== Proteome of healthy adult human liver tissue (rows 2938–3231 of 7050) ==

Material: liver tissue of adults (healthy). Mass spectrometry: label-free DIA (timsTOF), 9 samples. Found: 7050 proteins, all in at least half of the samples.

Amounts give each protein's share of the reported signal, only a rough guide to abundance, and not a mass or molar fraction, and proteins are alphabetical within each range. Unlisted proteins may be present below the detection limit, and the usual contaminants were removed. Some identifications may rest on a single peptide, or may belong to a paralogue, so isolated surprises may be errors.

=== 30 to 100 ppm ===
  ADP-ribosylhydrolase ARH3 (ADPRS) [Q9NX46]
  Arsenite methyltransferase (AS3MT) [Q9HBK9]
  Butyrophilin subfamily 3 member A3 (BTN3A3) [O00478]
  Complement C2 (C2) [P06681]
  Carbonic anhydrase 5A, mitochondrial (CA5A) [P35218]
  Coiled-coil domain-containing protein 50 (CCDC50) [Q8IVM0]
  Erythrocyte membrane protein band 4.1 like 2 (EPB41L2) [A0A994J5B1]
  Phenylalanine--tRNA ligase, mitochondrial (FARS2) [O95363]
  RNA-binding protein FXR1 (FXR1) [A0A8V8TMQ1]
  Golgin subfamily B member 1 (GOLGB1) [Q14789]
  Glycophorin-C (GYPC) [P04921]
  HCLS1-associated protein X-1 (HAX1) [O00165]
  Heme oxygenase 2 (HMOX2) [P30519]
  Importin-4 (IPO4) [Q8TEX9]
  Lipase member H (LIPH) [Q8WWY8]
  Leucine-rich repeat flightless-interacting protein 1 (LRRFIP1) [Q32MZ4]
  Dual specificity mitogen-activated protein kinase kinase 3 (MAP2K3) [P46734]
  Hepatocyte growth factor receptor (MET) [P08581]
  Methyltransferase-like 26 (METTL26) [Q96S19]
  Large ribosomal subunit protein uL11m (MRPL11) [Q9Y3B7]
  Large ribosomal subunit protein mL37 (MRPL37) [Q9BZE1]
  Large ribosomal subunit protein mL40 (MRPL40) [Q9NQ50]
  Large ribosomal subunit protein mL43 (MRPL43) [Q8N983]
  Small ribosomal subunit protein uS11m (MRPS11) [P82912]
  Unconventional myosin-VIIa (MYO7A) [Q13402]
  Peroxisomal targeting signal 1 receptor (PEX5) [P50542]
  Protein phosphatase 1 regulatory subunit 12B (PPP1R12B) [O60237]
  Regulator of chromosome condensation (RCC1) [P18754]
  E3 ubiquitin-protein ligase BRE1B (RNF40) [O75150]
  Serine--tRNA ligase, mitochondrial (SARS2) [Q9NP81]
  Amino acid transporter heavy chain SLC3A2 (SLC3A2) [P08195]
  Thrombospondin-1 (THBS1) [P07996]
  Translin-associated protein X (TSNAX) [Q99598]
  Ubiquitin-like modifier-activating enzyme 7 (UBA7) [P41226]
  Ubiquitin conjugation factor E4 A (UBE4A) [Q14139]
  Ubiquitin-fold modifier-conjugating enzyme 1 (UFC1) [Q9Y3C8]
  Ufm1-specific protease 2 (UFSP2) [Q9NUQ7]

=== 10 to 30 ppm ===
  ATP-binding cassette sub-family B member 10, mitochondrial (ABCB10) [Q9NRK6]
  ATP-binding cassette sub-family C member 3 (ABCC3) [O15438]
  Actin-binding LIM protein 3 (ABLIM3) [O94929]
  Isobutyryl-CoA dehydrogenase, mitochondrial (ACAD8) [Q9UKU7]
  Lysosomal acid phosphatase (ACP2) [P11117]
  Fatty acid CoA ligase Acsl3 (ACSL3) [O95573]
  ADP-dependent glucokinase (ADPGK) [Q9BRR6]
  Adenylate kinase isoenzyme 6 (AK6) [Q9Y3D8]
  A-kinase anchor protein 1, mitochondrial (AKAP1) [Q92667]
  Retinal dehydrogenase 2 (ALDH1A2) [O94788]
  Rabankyrin-5 (ANKFY1) [Q9P2R3]
  Ankyrin repeat domain-containing protein 35 (ANKRD35) [Q8N283]
  Ankyrin repeat and SAM domain-containing protein 1A (ANKS1A) [A0A3B3ISP1]
  Armadillo repeat-containing protein 1 (ARMC1) [Q9NVT9]
  Arrestin-C (ARR3) [P36575]
  Arylsulfatase D (ARSD) [P51689]
  Arf-GAP with SH3 domain, ANK repeat and PH domain-containing protein 2 (ASAP2) [O43150]
  Probable bifunctional dTTP/UTP pyrophosphatase/methyltransferase protein (ASMTL) [O95671]
  V-type proton ATPase subunit H (ATP6V1H) [Q9UI12]
  Protein bicaudal D homolog 2 (BICD2) [Q8TD16]
  Bcl-2-related ovarian killer protein (BOK) [Q9UMX3]
  Golgi-resident adenosine 3',5'-bisphosphate 3'-phosphatase (BPNT2) [Q9NX62]
  Bromodomain-containing protein 8 (BRD8) [Q9H0E9]
  Bromodomain and WD repeat-containing protein 1 (BRWD1) [Q9NSI6]
  ADP-ribosyl cyclase/cyclic ADP-ribose hydrolase 2 (BST1) [Q10588]
  Complement component C8 gamma chain (C8G) [P07360]
  Caspase-8 (CASP8) [Q14790]
  CD276 antigen (CD276) [Q5ZPR3]
  CD99 antigen-like protein 2 (CD99L2) [Q8TCZ2]
  Cyclin-dependent kinase 5 (CDK5) [Q00535]
  Cysteine dioxygenase type 1 (CDO1) [Q16878]
  MICOS complex subunit MIC25 (CHCHD6) [Q9BRQ6]
  Charged multivesicular body protein 1b (CHMP1B) [Q7LBR1]
  CDGSH iron-sulfur domain-containing protein 1 (CISD1) [Q9NZ45]
  Cytoskeleton-associated protein 5 (CKAP5) [Q14008]
  Cytochrome c oxidase assembly factor 4 homolog, mitochondrial (COA4) [Q9NYJ1]
  COMM domain-containing protein 4 (COMMD4) [Q9H0A8]
  COMM domain-containing protein 6 (COMMD6) [Q7Z4G1]
  Catechol O-methyltransferase domain-containing protein 1 (COMTD1) [Q86VU5]
  Probable serine carboxypeptidase CPVL (CPVL) [Q9H3G5]
  Death domain-containing protein CRADD (CRADD) [P78560]
  Casein kinase II subunit alpha' (CSNK2A2) [P19784]
  Cullin-4A (CUL4A) [Q13619]
  Cytochrome P450 2J2 (CYP2J2) [P51589]
  Cytohesin-1 (CYTH1) [Q15438]
  Nucleolar RNA helicase 2 (DDX21) [Q9NR30]
  Probable ATP-dependent RNA helicase DDX56 (DDX56) [Q9NY93]
  DENN domain-containing protein 10 (DENND10) [Q8TCE6]
  Decreased expression in renal and prostate cancer protein (DERPC) [P0CG12]
  Diacylglycerol kinase alpha (DGKA) [P23743]
  Diablo IAP-binding mitochondrial protein (DIABLO) [Q9NR28]
  rRNA adenine N(6)-methyltransferase (DIMT1) [A0A7P0T9J1]
  DnaJ homolog subfamily C member 11 (DNAJC11) [Q9NVH1]
  Dipeptidyl peptidase 9 (DPP9) [Q86TI2]
  Nondiscriminating glutamyl-tRNA synthetase EARS2, mitochondrial (EARS2) [Q5JPH6]
  EH domain-binding protein 1 (EHBP1) [Q8NDI1]
  Eukaryotic translation initiation factor 2A (EIF2A) [Q9BY44]
  Interferon-induced, double-stranded RNA-activated protein kinase (EIF2AK2) [P19525]
  Translation initiation factor eIF2B subunit beta (EIF2B2) [P49770]
  Translation initiation factor eIF2B subunit delta (EIF2B4) [Q9UI10]
  ER membrane protein complex subunit 1 (EMC1) [Q8N766]
  ER membrane protein complex subunit 3 (EMC3) [Q9P0I2]
  ER membrane protein complex subunit 6 (EMC6) [Q9BV81]
  Echinoderm microtubule-associated protein-like 2 (EML2) [O95834]
  Endoplasmic reticulum aminopeptidase 2 (ERAP2) [Q6P179]
  Espin (ESPN) [B1AK53]
  Exosome complex component MTR3 (EXOSC6) [Q5RKV6]
  Coagulation factor XII (F12) [P00748]
  Coagulation factor VII (F7) [P08709]
  Protein FAM98A (FAM98A) [Q8NCA5]
  Ficolin-2 (FCN2) [Q15485]
  FHF complex subunit HOOK interacting protein 2A (FHIP2A) [Q5W0V3]
  Pre-mRNA 3'-end-processing factor FIP1 (FIP1L1) [A0A994J3I9]
  Flavin-containing monooxygenase 2 (FMO2) [Q99518]
  Folate receptor beta (FOLR2) [P14207]
  UAP56-interacting factor (FYTTD1) [Q96QD9]
  Glucose-6-phosphate 1-dehydrogenase (G6PD) [P11413]
  Growth arrest-specific protein 2 (GAS2) [O43903]
  Guanylate-binding protein 3 (GBP3) [Q9H0R5]
  Guanylate-binding protein 7 (GBP7) [Q8N8V2]
  Glutamate dehydrogenase 2, mitochondrial (GLUD2) [P49448]
  N-acetylglucosamine-6-sulfatase (GNS) [P15586]
  Golgi integral membrane protein 4 (GOLIM4) [O00461]
  Golgi SNAP receptor complex member 2 (GOSR2) [O14653]
  COP9 signalosome complex subunit 1 (GPS1) [Q13098]
  GRAM domain-containing protein 4 (GRAMD4) [Q6IC98]
  G-rich sequence factor 1 (GRSF1) [Q12849]
  Uncharacterized protein (H0YL77)
  Host cell factor 1 (HCFC1) [P51610]
  Protein HGH1 homolog (HGH1) [Q9BTY7]
  High mobility group nucleosome-binding domain-containing protein 5 (HMGN5) [P82970]
  Heat shock 70 kDa protein 13 (HSPA13) [P48723]
  Heat shock protein 105 kDa (HSPH1) [Q92598]
  Iron-sulfur cluster assembly factor IBA57, mitochondrial (IBA57) [Q5T440]
  Isocitrate dehydrogenase [NAD] subunit beta, mitochondrial (IDH3B) [O43837]
  Intraflagellar transport protein 27 homolog (IFT27) [Q9BW83]
  Intraflagellar transport protein 81 homolog (IFT81) [Q8WYA0]
  Immunoglobulin-binding protein 1 (IGBP1) [P78318]
  Immunoglobulin lambda variable 2-11 (IGLV2-11) [P01706]
  Protein Red (IK) [Q13123]
  Inositol monophosphatase 1 (IMPA1) [P29218]
  Inosine-5'-monophosphate dehydrogenase 1 (IMPDH1) [P20839]
  Inhibin beta E chain (INHBE) [P58166]
  Inositol polyphosphate 1-phosphatase (INPP1) [P49441]
  Insulin receptor (INSR) [P06213]
  Ubiquitin-like protein ISG15 (ISG15) [P05161]
  Integrin alpha-V (ITGAV) [P06756]
  Inositol 1,4,5-trisphosphate-gated calcium channel ITPR1 (ITPR1) [Q14643]
  Kinesin-like protein KIF13B (KIF13B) [Q9NQT8]
  Kinesin light chain 4 (KLC4) [Q9NSK0]
  Kynurenine--oxoglutarate transaminase 3 (KYAT3) [Q6YP21]
  Laminin subunit beta-3 (LAMB3) [Q13751]
  Ragulator complex protein LAMTOR3 (LAMTOR3) [Q9UHA4]
  Ragulator complex protein LAMTOR5 (LAMTOR5) [O43504]
  Lipopolysaccharide-binding protein (LBP) [P18428]
  Lysocardiolipin acyltransferase 1 (LCLAT1) [Q6UWP7]
  LEM domain-containing protein 2 (LEMD2) [Q8NC56]
  Leukocyte immunoglobulin-like receptor subfamily B member 5 (LILRB5) [O75023]
  Lck interacting transmembrane adaptor 1 (LIME1) [A0A087WT39]
  VIP36-like protein (LMAN2L) [Q9H0V9]
  Protein LSM14 homolog A (LSM14A) [Q8ND56]
  Lipolysis-stimulated lipoprotein receptor (LSR) [Q86X29]
  Leukocyte-specific transcript 1 protein (LST1) [O00453]
  Tyrosine-protein kinase Lyn (LYN) [P07948]
  Protein mago nashi homolog 2 (MAGOHB) [Q96A72]
  Stress-activated protein kinase JNK (MAPK10) [D6RCB1]
  Muscleblind-like protein 2 (MBNL2) [Q5VZF2]
  NAD-dependent malic enzyme, mitochondrial (ME2) [P23368]
  Microfibril-associated glycoprotein 4 (MFAP4) [P55083]
  Uncharacterized protein MISP3 (MISP3) [Q96FF7]
  Neprilysin (MME) [P08473]
  Helicase MOV-10 (MOV10) [Q9HCE1]
  rRNA methyltransferase 3, mitochondrial (MRM3) [Q9HC36]
  Large ribosomal subunit protein uL13m (MRPL13) [Q9BYD1]
  Large ribosomal subunit protein bL21m (MRPL21) [Q7Z2W9]
  Large ribosomal subunit protein mL53 (MRPL53) [Q96EL3]
  Large ribosomal subunit protein mL54 (MRPL54) [Q6P161]
  Small ribosomal subunit protein uS9m (MRPS9) [P82933]
  Mitochondrial transcription rescue factor 1 (MTRES1) [Q9P0P8]
  Myosin-2 (MYH2) [Q9UKX2]
  Nuclear factor NF-kappa-B p105 subunit (NFKB1) [P19838]
  Nuclear transcription factor Y subunit beta (NFYB) [P25208]
  Nidogen-1 (NID1) [P14543]
  Nucleolar and coiled-body phosphoprotein 1 (NOLC1) [Q14978]
  GTPase NRas (NRAS) [P01111]
  Protein N-terminal asparagine amidohydrolase (NTAN1) [Q96AB6]
  Nucleoside diphosphate-linked moiety X motif 6 (NUDT6) [P53370]
  2'-5'-oligoadenylate synthase 3 (OAS3) [Q9Y6K5]
  Obscurin (OBSCN) [Q5VST9]
  Protein O-GlcNAcase (OGA) [O60502]
  ORM1-like protein 2 (ORMDL2) [Q53FV1]
  Deubiquitinase OTUD6B (OTUD6B) [Q8N6M0]
  Palladin (PALLD) [Q8WX93]
  Protein mono-ADP-ribosyltransferase PARP14 (PARP14) [Q460N5]
  Proliferating cell nuclear antigen (PCNA) [P12004]
  PEST proteolytic signal-containing nuclear protein (PCNP) [Q8WW12]
  Phosphatidylcholine transfer protein (PCTP) [Q9UKL6]
  Programmed cell death protein 4 (PDCD4) [Q53EL6]
  Phosphoglycerate mutase 2 (PGAM2) [P15259]
  Probable phosphoglycerate mutase 4 (PGAM4) [Q8N0Y7]
  Phosphoglucomutase-like protein 5 (PGM5) [Q15124]
  Phosphatidylinositol 4-kinase alpha (PI4KA) [P42356]
  Plexin-B2 (PLXNB2) [O15031]
  Polyamine-modulated factor 1-binding protein 1 (PMFBP1) [Q8TBY8]
  Protein PML (PML) [P29590]
  DNA-directed RNA polymerases I and III subunit RPAC1 (POLR1C) [O15160]
  Liprin-beta-1 (PPFIBP1) [Q86W92]
  Peptidyl-prolyl cis-trans isomerase H (PPIH) [O43447]
  Serine/threonine-protein phosphatase 2A catalytic subunit beta isoform (PPP2CB) [P62714]
  Serine/threonine-protein phosphatase 6 regulatory subunit 2 (PPP6R2) [O75170]
  Serine/threonine-protein phosphatase 6 regulatory subunit 3 (PPP6R3) [Q5H9R7]
  Protein arginine N-methyltransferase 1 (PRMT1) [Q99873]
  Proline dehydrogenase 1, mitochondrial (PRODH) [O43272]
  Tyrosine-protein phosphatase non-receptor type 1 (PTPN1) [P18031]
  Tyrosine-protein phosphatase non-receptor type 6 (PTPN6) [P29350]
  Receptor-type tyrosine-protein phosphatase C (PTPRC) [P08575]
  Ras-related protein Rab-1B (RAB1B) [Q9H0U4]
  Ras-related protein Rab-32 (RAB32) [Q13637]
  RNA-binding protein 47 (RBM47) [A0AV96]
  RNA-binding protein 4B (RBM4B) [Q9BQ04]
  Retinol dehydrogenase 5 (RDH5) [Q92781]
  Blood group Rh(CE) polypeptide (RHCE/RHD) [P18577]
  Chaperone Ric-8A (RIC8A) [Q9NPQ8]
  Ribosomal oxygenase 1 (RIOX1) [Q9H6W3]
  Rho-associated protein kinase 1 (ROCK1) [Q13464]
  Ribosomal protein uL24-like (RPL26L1) [Q9UNX3]
  Large ribosomal subunit protein eL43 (RPL37A) [P61513]
  Regulation of nuclear pre-mRNA domain-containing protein 2 (RPRD2) [Q5VT52]
  Ribosomal protein S6 kinase alpha-3 (RPS6KA3) [P51812]
  Ras-related GTP-binding protein D (RRAGD) [Q9NQL2]
  Reticulon-3 (RTN3) [O95197]
  RUN and FYVE domain-containing protein 1 (RUFY1) [Q96T51]
  RWD domain-containing protein 4 (RWDD4) [Q6NW29]
  Phosphatidylinositol-3-phosphatase SAC1 (SACM1L) [Q9NTJ5]
  Short coiled-coil protein (SCOC) [Q9UIL1]
  Secernin-3 (SCRN3) [Q0VDG4]
  N-terminal kinase-like protein (SCYL1) [Q96KG9]
  SCY1-like protein 2 (SCYL2) [Q6P3W7]
  45 kDa calcium-binding protein (SDF4) [Q9BRK5]
  Succinate dehydrogenase assembly factor 2, mitochondrial (SDHAF2) [Q9NX18]
  Signal peptidase complex catalytic subunit SEC11C (SEC11C) [Q9BY50]
  Selenoprotein M (SELENOM) [Q8WWX9]
  Septin-1 (SEPTIN1) [Q8WYJ6]
  Septin-5 (SEPTIN5) [Q99719]
  Septin-8 (SEPTIN8) [Q92599]
  Sideroflexin-4 (SFXN4) [Q6P4A7]
  N-sulphoglucosamine sulphohydrolase (SGSH) [P51688]
  Shiftless antiviral inhibitor of ribosomal frameshifting protein (SHFL) [Q9NUL5]
  Protein Shroom3 (SHROOM3) [Q8TF72]
  Superkiller complex protein 2 (SKIC2) [Q15477]
  Superkiller complex protein 3 (SKIC3) [Q6PGP7]
  Monocarboxylate transporter 8 (SLC16A2) [P36021]
  Mitochondrial thiamine pyrophosphate carrier (SLC25A19) [Q9HC21]
  Sulfate anion transporter 1 (SLC26A1) [Q9H2B4]
  SWI/SNF-related matrix-associated actin-dependent regulator of chromatin subfamily A member 1 (SMARCA1) [P28370]
  Small integral membrane protein 1 (SMIM1) [B2RUZ4]
  Sequestosome-1 (SQSTM1) [Q13501]
  Type 2 lactosamine alpha-2,3-sialyltransferase (ST3GAL6) [Q9Y274]
  Signal transducer and activator of transcription 2 (STAT2) [P52630]
  Signal transducer and activator of transcription 5B (STAT5B) [P51692]
  Metalloreductase STEAP4 (STEAP4) [Q687X5]
  SUN domain-containing protein 2 (SUN2) [Q9UH99]
  Pre-mRNA-splicing factor SYF2 (SYF2) [O95926]
  E3 ubiquitin-protein ligase synoviolin (SYVN1) [Q86TM6]
  Transport and Golgi organization protein 2 homolog (TANGO2) [Q6ICL3]
  TBC1 domain family member 4 (TBC1D4) [O60343]
  Tubulin-folding cofactor B (TBCB) [Q99426]
  Angiopoietin-1 receptor (TEK) [Q02763]
  Cytotoxic granule associated RNA binding protein TIA1 (TIA1) [P31483]
  Mitochondrial import inner membrane translocase subunit Tim22 (TIMM22) [Q9Y584]
  Mitochondrial import inner membrane translocase subunit Tim9 (TIMM9) [Q9Y5J7]
  Transmembrane 9 superfamily member 3 (TM9SF3) [Q9HD45]
  Transmembrane 9 superfamily member 4 (TM9SF4) [Q92544]
  Transmembrane and coiled-coil domains protein 1 (TMCC1) [O94876]
  Transmembrane protein 119 (TMEM119) [Q4V9L6]
  Mechanosensitive cation channel TMEM63A (TMEM63A) [O94886]
  Transmembrane protein 82 (TMEM82) [A0PJX8]
  Mitochondrial import receptor subunit TOM22 homolog (TOMM22) [Q9NS69]
  Torsin-4A (TOR4A) [Q9NXH8]
  Tumor necrosis factor receptor type 1-associated DEATH domain protein (TRADD) [Q15628]
  TRIO and F-actin-binding protein (TRIOBP) [Q9H2D6]
  TSC22 domain family protein 1 (TSC22D1) [Q15714]
  Twinfilin-1 (TWF1) [Q12792]
  Twinfilin-2 (TWF2) [Q6IBS0]
  Ubiquitin-like protein 4A (UBL4A) [P11441]
  Ubiquilin-2 (UBQLN2) [Q9UHD9]
  Protein unc-13 homolog D (UNC13D) [Q70J99]
  Protein unc-45 homolog A (UNC45A) [Q9H3U1]
  Ubiquinol-cytochrome c reductase complex assembly factor 1 (UQCC1) [Q9NVA1]
  WD repeat and FYVE domain-containing protein 1 (WDFY1) [Q8IWB7]
  Exportin-7 (XPO7) [Q9UIA9]
  Xylosyltransferase 2 (XYLT2) [Q9H1B5]
  Protein YIPF5 (YIPF5) [Q969M3]
  YTH domain-containing family protein 3 (YTHDF3) [Q7Z739]
  MYND-type zinc finger-containing chromatin reader ZMYND8 (ZMYND8) [Q9ULU4]
  DBIRD complex subunit ZNF326 (ZNF326) [Q5BKZ1]
  Zinc finger protein 512 (ZNF512) [Q96ME7]